Sus scrofa DNAJC7 (DnaJ heat shock protein family (Hsp40) member C7) [A0A287B3M2]

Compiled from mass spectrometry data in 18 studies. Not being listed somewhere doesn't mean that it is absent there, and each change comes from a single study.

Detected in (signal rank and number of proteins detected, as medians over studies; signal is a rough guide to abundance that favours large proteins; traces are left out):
- pancreatic ductal organoids | rank 950 of 8300 (1 study)
- granulosa cells | rank 910 of 4300 (1 study)
- fermented sausage (Sus scrofa with Lactococcus lactis) | rank 800 of 1900 (1 study)
- skeletal muscle | rank 1000 of 3000 (1 study)
- peripheral blood mononuclear cells | rank 1200 of 2800 (1 study)
- liver | rank 1900 of 5600 (1 study)
- anterior pituitary cells | rank 2100 of 6400 (1 study)
- oocytes | rank 1100 of 1700 (1 study)
- endometrium | rank 2300 of 5100 (1 study)
- pancreas | rank 2600 of 6500 (2 studies, 2100 to 3100)
- cerebral cortex | rank 2200 of 4600 (1 study)
- ileum | rank 2200 of 3300 (1 study)
- lung | rank 2700 of 4600 (1 study)
- caudate nucleus | rank 2900 of 5100 (1 study)
- pituitary gland | rank 3400 of 6400 (1 study)
- left ventricle | rank 3100 of 5000 (1 study)
- right atrium | rank 3300 of 5200 (1 study)
- left atrium | rank 3500 of 5200 (1 study)
- right ventricle | rank 3400 of 5000 (1 study)
- lung | rank 4000 of 6100 (1 study)

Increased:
- longissimus dorsi muscle of large-body Lijiang pigs; 6 months vs 0 months old, large-body Lijiang pigs: 3.8× (n=3)
- longissimus dorsi muscle of small-body Lijiang pigs; 6 months vs 0 months old, small-body Lijiang pigs: 2× (n=3)

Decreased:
- skeletal muscle (tibialis cranialis) of 3.5-month-old pigs; Duchenne muscular dystrophy model (DMD exon 52 deletion) vs wild type: 1.5× (n=3)